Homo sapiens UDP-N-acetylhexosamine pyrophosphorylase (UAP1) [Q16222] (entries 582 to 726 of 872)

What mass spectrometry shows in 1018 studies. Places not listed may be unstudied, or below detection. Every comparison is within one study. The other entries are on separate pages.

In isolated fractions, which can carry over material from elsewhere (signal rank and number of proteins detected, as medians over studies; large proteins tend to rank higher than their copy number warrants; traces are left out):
- fibroblasts, cytosol	no. 270 of 6100 (1 study)
- K562 cells, NP-40-soluble fraction	no. 300 of 5400 (1 study)
- MDA-MB-231 cells, sheddome supernatant	no. 190 of 2100 (1 study)
- AMO-1 cells, cell surface	no. 200 of 2200 (1 study)
- HUVEC, culture medium	no. 240 of 3100 (1 study)
- fibroblasts, culture medium	no. 180 of 1700 (1 study)
- MT-2 cells, extracellular vesicles (Homo sapiens with human T-lymphotropic virus 1)	no. 130 of 570 (1 study)
- pancreatic stellate cells, culture medium	no. 280 of 2100 (1 study)
- pancreatic cancer cell lines, culture medium	no. 430 of 4100 (1 study)
- MT-2 cells, culture medium (Homo sapiens with human T-lymphotropic virus 1)	no. 210 of 830 (1 study)
- H1703 cells, culture medium	no. 250 of 1100 (1 study)
- lung cancer cell lines, culture medium	no. 510 of 4100 (1 study)
- IMR-90 cells, soluble fraction	no. 710 of 7100 (1 study)
- cancer-associated fibroblasts, culture medium	no. 560 of 4100 (1 study)
- brain microvascular endothelial cells, culture medium	no. 400 of 1700 (1 study)
- L363 cells, cell surface	no. 530 of 3000 (1 study)
- HPDE cells, culture medium	no. 430 of 2000 (1 study)
- HEK293 cells, cytosol	no. 590 of 3500 (1 study)
- PANC-1 cells, extracellular vesicles	no. 510 of 2500 (1 study)
- MDA-MB-231 cells, culture medium	no. 540 of 2800 (2 studies, 390 to 690)
- breast fibroblasts, extracellular vesicles	no. 440 of 1900 (1 study)
- OVCAR-8 cells, cell surface	no. 380 of 1300 (1 study)
- AC16 cells, extracellular vesicles	no. 510 of 2000 (1 study)
- MDA-MB-231 cells, cytosol	no. 730 of 4200 (1 study)
- engineered vascular tissue, ECM-enriched extract (guanidine)	no. 1000 of 7800 (1 study)
- WI-26 fibroblasts, culture medium	no. 510 of 2000 (1 study)
- colorectal cancer cell lines, culture medium	no. 740 of 4100 (1 study)
- HEK293 cells, soluble fraction	no. 750 of 4200 (1 study)
- MEG-01 cells, secretome	no. 570 of 2300 (1 study)
- PC-3 cells, extracellular vesicles	no. 730 of 3600 (1 study)
- PANC-1 cells, culture medium	no. 650 of 2800 (1 study)
- Jurkat cells, extracellular vesicles	no. 810 of 4100 (2 studies, 800 to 820)
- H1299 cells, nuclear inclusions	no. 740 of 3300 (1 study)
- LNCaP cells, extracellular vesicles	no. 800 of 3800 (1 study)
- trophectoderm stem cells, extracellular vesicles	no. 640 of 2300 (1 study)
- engineered vascular tissue, soluble extract	no. 1200 of 8100 (1 study)
- HBEC34-KT cells, culture medium	no. 1000 of 5000 (1 study)
- foreskin fibroblasts, cytoplasm	no. 1100 of 5900 (1 study)
- Huh7 cells, cytoplasm	no. 1200 of 5700 (1 study)
- HEK293F cells, cytoplasm	no. 1200 of 5700 (1 study)
- ASC52telo cells, extracellular vesicles	no. 1000 of 3700 (1 study)
- LAPC-4 cells, extracellular vesicles	no. 1600 of 5600 (1 study)
- fibroblasts, organelles (Homo sapiens with Murine respirovirus)	no. 1800 of 6700 (1 study)
- HEK293T cells, microsomes	no. 1800 of 6400 (1 study)

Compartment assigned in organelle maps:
- cytosol	U2OS cells, NCI-H1975 cells, Flp-In 293 cells, HEK293 cells, SGBS preadipocytes, iNeurons, CFBE41o- cells

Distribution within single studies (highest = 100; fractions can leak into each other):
- pleura cancer cell lines 100, thyroid cancer cells 53, prostate cancer cell lines 51, kidney cancer cell lines 19, down to endometrium cancer cell lines 9
- RERF-LC-KJ cells 100, ABC-1 cells 15
- BT-549 cells 100, HCC1937 cells 32, HCC1569 cells 30, HCC70 cells 18, down to MCF7 cells 14
- BT-549 cells 100, MDA-MB-231 cells 33, SUM185PE cells 21, HCC1937 cells 20, down to MDA-MB-468 cells 14
- liver sinusoidal endothelial cells 100, hepatic stellate cells 91, hepatocytes 58
- foreskin fibroblasts 100, embryoid bodies 27, induced pluripotent stem cells 22
- RKO cells 100, HT-29 cells 17, induced pluripotent stem cells 10
- foreskin fibroblasts 100, embryoid bodies 19, embryonic stem cells 18
- foreskin fibroblasts 100, embryoid bodies 20, embryonic stem cells 18
- ECRF24 cells 100, Caki-1 cells 60, ACHN cells 51, A-498 cells 30, down to Caki-2 cells 7
- HEL92.1.7 cells 100, PL-21 cells 78, MM6 cells 73, Mono-Mac-6 cells 71, down to ML-2 cells 10
- A375 cells 100, RPMI-7951 cells 73, SK-MEL-3 cells 49, SH-4 cells 41, down to SK-MEL-1 cells 21
- MN-60 cells 100, ALL-PO cells 38, 697 cells 25, RPMI-8402 cells 20, down to 380 cells 4
- COR-L24 cells 100, SU.86.86 cells 69, KYSE-270 cells 68, TT cells 38
- HFE cells 100, NUGC cells 33
- HUVEC 100, iPSC-derived endothelial cells 50, induced pluripotent stem cells 7
- adipocytes 100, white adipose tissue 47, stromal vascular fraction 25
- RPE1 cells 100, U2OS cells 60, HEK293T cells 25, HCT116 cells 17
- HLF cells 100, HLE cells 99, SNU-387 cells 67, PH5CH hepatocytes 47, down to HuH-6 cells 13
- BLM cells 100, SK-MEL-147 cells 70, K562 cells 53, NCI-H1975 cells 49, down to MCF7 cells 2
- SW1990 cells 100, MIA PaCa-2 cells 71, PANC-1 cells 53, Panc 10.05 cells 46, down to AsPC-1 cells 10
- GAMG cells 100, K562 cells 81, RKO cells 72, LNCaP cells 52, down to A549 cells 5
- HLF cells 100, HLE cells 99, PH5CH-LTm cells 77, SNU-387 cells 66, down to Huh-6 cells 13
- NCI-H23 cells culture medium 100, NCI-H1975 cells culture medium 95, NCI-H1437 cells culture medium 23
- GIN31 cells membranes 100, astrocytes membranes 42, GIN8 cells membranes 32, GIN28 cells membranes 17
- ES-2 cells 100, SK-OV-3 cells 15, CaOV3 cells 9, KURAMOCHI cells 8, down to NIH:OVCAR-3 cells 4
- fractions of neural stem cells: cytosol 100, whole 89, nucleus 25
- K562 cells 100, MOLM-16 cells 22, NOMO-1 cells 16
- BT-549 cells 100, MCF10A cells 20, MDA-MB-231 cells 10
- fractions of HEK293T cells: whole 100, microsomes 64, SEC61b-positive ER membrane vesicles 40
- fractions of MDA-MB-231 cells: small extracellular vesicles 100, motile vesicles 45, blebbisomes 35, large extracellular vesicles 32

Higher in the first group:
- human 22Rv1 prostate cancer cells vs human RWPE-1 benign prostate epithelial cells; 22Rv1 prostate cancer cells vs benign RWPE-1 cells, both in MEM: 1.7-fold (n=3)
- human A1847 ovarian cancer cells; dBET6-resistant vs parental: 1.5-fold (n=4)
- human A549 cells; NS1 G184R vs NS1 G184 virus (S103/I106 background): 1.5-fold (n=6)
- human A549 cells; NS1 G184R vs NS1 G184 virus (F103/M106 background): 1.5-fold (n=6)
- extracellular vesicles isolated from human amniotic fluid; term vs second trimester gestation: 1.8-fold (n=6)
- primary B cells isolated from human peripheral blood and cultured; EBV infection (2 days) vs uninfected: 1.7-fold (n=3)
- primary B cells isolated from human peripheral blood and cultured; EBV infection (4 days) vs uninfected: 2.7-fold (n=3)
- primary B cells isolated from human peripheral blood and cultured; EBV infection (7 days) vs uninfected: 2.6-fold (n=3)
- primary B cells isolated from human peripheral blood and cultured; EBV infection (14 days) vs uninfected: 2.4-fold (n=3)
- primary B cells isolated from human peripheral blood and cultured; EBV infection (28 days) vs uninfected: 2.2-fold (n=3)
- human BEAS-2B bronchial epithelial cells; 5 µM sodium arsenite (24 h) vs untreated: 1.7-fold (n=9)
- cultured human bone marrow mesenchymal stem cells; ischemia vs 20% oxygen: 1.9-fold (n=3)
- surgically resected breast tissue from patients with triple-negative breast cancer; triple-negative breast tumor vs matched adjacent non-tumor tissue: 1.8-fold (n=9)
- human BT-549 breast cancer cells vs human MCF-10A breast epithelial cells; BT-549 triple-negative breast cancer cells vs non-tumorigenic MCF-10A cells: 5.1-fold (n=9)
- human Caki-1 clear cell renal carcinoma cells; ERRα shRNA knockdown vs control shRNA: 1.8-fold (n=3)
- human Calu-3 cells; SARS-CoV-2 infection (24 h) vs mock: 1.6-fold (n=3)
- primary chronic lymphocytic leukemia B cells from peripheral blood of patients, cultured ex vivo; 96 h after BCR stimulation vs before stimulation: 1.6-fold (n=6)
- differentiated epithelial cells of human colon organoids grown in vitro vs stem cells of human colon organoids grown in vitro; differentiated cells vs stem cells: 1.8-fold (n=3)
- human CRL-1620 brain cancer cells; Plasmax vs DMEM culture medium: 2.5-fold (n=3)
- pan-cytokeratin-positive keratinocytes laser-microdissected from FFPE skin biopsies of people; toxic epidermal necrolysis vs healthy skin: 2.5-fold (n=5)
- human HCT116 colorectal cancer cells; CSC-enriched spheroids in serum-free 3D culture vs adherent parental cells in serum-containing medium: 6.4-fold (n=3)
- human HEK293T cells; cysteine-free medium vs complete medium (24 h): 1.5-fold (n=4)
- human HEK293T cells; MG132 vs DMSO in cysteine-free medium: 2.3-fold (n=4)
- human HT-1080 cells; NCGC-6782 (1 µM, 24 h) vs DMSO: 2.1-fold (n=4)
- H9 human embryonic stem cells differentiating into induced neurons by NGN2 induction; day 1 vs day 0 of neuronal differentiation: 2-fold (n=2)
- H9 human embryonic stem cells differentiating into induced neurons by NGN2 induction; day 2 vs day 0 of neuronal differentiation: 2.7-fold (n=2)
- H9 human embryonic stem cells differentiating into induced neurons by NGN2 induction; day 4 vs day 0 of neuronal differentiation: 2.4-fold (n=2)
- H9 human embryonic stem cells differentiating into induced neurons by NGN2 induction; day 6 vs day 0 of neuronal differentiation: 2.3-fold (n=2); this study has 3 more such comparisons
- human induced pluripotent stem cells 201B7 vs human dermal fibroblasts HDF1388 in culture; iPSC 201B7 vs parental dermal fibroblasts: 2.1-fold (n=3)
- intestinal biopsies (ileum or colon) from newly diagnosed, treatment-naive patients and healthy controls; Crohn's disease vs healthy control: 1.6-fold (n=67)
- human iPSC-derived endothelial cells vs human induced pluripotent stem cells; iPSC-derived endothelial cells (day 21) vs undifferentiated iPSCs: 7.1-fold (n=3)
- human KOLF2.1J iPSCs differentiated into neurons in culture; day 3 of neuronal differentiation vs undifferentiated iPSCs: 2.1-fold (n=5)
- human NGN3-inducible iPSC-derived neurons (NGN3m line) differentiated in culture; day 1 vs day 0 of doxycycline-induced NGN3 differentiation: 2-fold (n=3)
- human NGN3-inducible iPSC-derived neurons (NGN3m line) differentiated in culture; day 3 vs day 0 of doxycycline-induced NGN3 differentiation: 2.3-fold (n=3)
- human K029A melanoma cells; chronic BRAF-inhibitor resistant vs parental, both DMSO-treated: 4.1-fold (n=3)
- lysosomes isolated by Lyso-IP from human K562 CRISPRi cells (total lysosomal extract); ATP6V1E1 knockdown vs non-targeting control: 1.7-fold (n=3)
- human K562 chronic myeloid leukemia cells and their imatinib-resistant derivative ImR; imatinib-resistant ImR vs parental K562, both drug-free: 2.2-fold (n=4)
- human KGN granulosa tumor cells; PUM2 siRNA vs non-targeting siRNA: 1.8-fold (n=3)
- human LNCaP prostate cancer cells vs human RWPE-1 benign prostate epithelial cells; LNCaP prostate cancer cells vs benign RWPE-1 cells, both in MEM: 15-fold (n=3)
- human LNCaP cells grown in charcoal-stripped serum medium; 10 nM R1881 vs ethanol vehicle: 2.5-fold (n=3)
- lung tissue of non-small cell lung cancer patients; lung tumor vs normal tumor-adjacent tissue: 1.9-fold (n=25)
- human MCF10A cells; TGF-β1 (10 days) vs untreated: 2.1-fold (n=2)
- human MCF-7 breast cancer cells FACS-sorted from 3D spheroids; co-culture with neural progenitor cells vs spheroids alone: 1.7-fold (n=4)
- human MCF7 breast cancer cells; long-term estrogen deprivation vs parental regular medium: 1.6-fold (n=3)
- human MDA-MB-231 breast cancer cells; Melbourne Medium vs conventional DMEM, both in 2D culture: 2.7-fold (n=4)
- human NCI-H2030 lung cancer cells; CDS2 knockout vs control sgRNA: 2.4-fold (n=4)
- human OE33 oesophageal adenocarcinoma cells; radioresistant OE33R vs parental radiosensitive OE33P: 1.8-fold (n=4)
- human PC3 prostate cancer cells vs human RWPE-1 benign prostate epithelial cells; PC3 prostate cancer cells vs benign RWPE-1 cells, both in MEM: 2.6-fold (n=3)
- human induced pluripotent stem cell-derived retinal pigment epithelium monolayers; 12 h after enzymatic dissociation vs undissociated monolayer: 3.3-fold (n=3)
- human induced pluripotent stem cell-derived retinal pigment epithelium monolayers; 48 h after enzymatic dissociation vs undissociated monolayer: 3.4-fold (n=3)
- human RKO colorectal cancer cells; miR-195-5p mimic vs negative control mimic: 2.1-fold (n=3)
- human RKO colorectal cancer cells; miR-497-5p mimic vs negative control mimic: 2.2-fold (n=3)
- human RPE1 cells arrested in G1 with palbociclib; palbociclib alone (enlarged) vs palbociclib plus Torin1 for 6 days: 2-fold (n=3)
- human RPE1 cells arrested in G1 with palbociclib; enlarged cells vs contact-inhibited cells, both in palbociclib for 6 days: 1.8-fold (n=3)
- human SH-SY5Y neuroblastoma cells; heterozygous USP7 knockout vs wild type, differentiated: 2.2-fold (n=3)
- full-thickness skin biopsies from leg wounds of healthy older adults; 2 days after wounding vs 1 day after wounding: 1.4-fold (n=14)
- full-thickness skin biopsies from leg wounds of healthy older adults; 7 days after wounding vs 1 day after wounding: 1.5-fold (n=14)
- human SK-N-SH neuroblastoma cells; West Nile virus infection vs mock: 2-fold (n=3)
- human SKOV3-IP1 ovarian cancer cells; 500 nM decitabine vs untreated: 1.6-fold (n=3)
- human SNU475 hepatocarcinoma cells; PRDX6 knockout vs wild type: 2.6-fold (n=4)
- human SUM159 breast cancer cells; MZ1-resistant vs parental: 2.2-fold (n=4)
- in vitro stimulated primary human T cells; chronic vs acute stimulation at day 6: 2.4-fold (n=3)
- post-mortem middle temporal lobe grey matter from human donors; early-onset Alzheimer's disease vs age-matched cognitively unimpaired younger controls: 1.7-fold (n=11)
- human U251 glioblastoma cells under continuous temozolomide treatment; temozolomide for 6 days vs untreated: 1.7-fold (n=5)
- human U251 glioblastoma cells under continuous temozolomide treatment; temozolomide for 10 days vs untreated: 1.5-fold (n=5)
- human U251 glioblastoma cells under continuous temozolomide treatment; temozolomide for 21 days vs untreated: 1.6-fold (n=5)
- extracellular vesicles from human U266 multiple myeloma cells vs extracellular vesicles from human MM.1s multiple myeloma cells; U266 EVs vs MM.1s EVs: 6-fold (n=3)
- human U-2 OS osteosarcoma cells; 32 °C vs 37 °C in non-silencing control cells: 1.6-fold (n=4)
- human U-2 OS osteosarcoma cells; 32 °C vs 37 °C in CPSF6 knockdown cells: 1.6-fold (n=4)